Uncharacterized oxidoreductase YkpB (ykpB), Bacillus subtilis [O31717]

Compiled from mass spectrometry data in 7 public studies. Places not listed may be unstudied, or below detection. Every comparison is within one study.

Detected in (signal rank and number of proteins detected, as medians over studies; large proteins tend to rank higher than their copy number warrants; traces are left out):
  cultured cells [#880 of 1700 (5 studies, 700 to 1200)]
  pellicle biofilm [#1100 of 2500 (1 study)]
  spores and germinating cells [#890 of 1500 (1 study)]

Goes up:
  Bacillus subtilis PY79 wild-type cells; 3% ethanol (60 min) vs untreated: 2-fold (n=3)
  Bacillus subtilis PY79 cells with clean deletion of rsbRA-rsbS and all other stressosome components; 3% ethanol (60 min) vs untreated, in stressosome deletion strain: 2.2-fold (n=3)
  Bacillus subtilis PY79 cells with stop codons in rsbRA and rsbS and deletion of other stressosome components; 3% ethanol (60 min) vs untreated, in rsbRA/rsbS stop-codon strain: 2-fold (n=3)
  Bacillus subtilis 168 cells grown in LB; transition phase vs late exponential phase, ymcA deletion: 1.9-fold (n=4)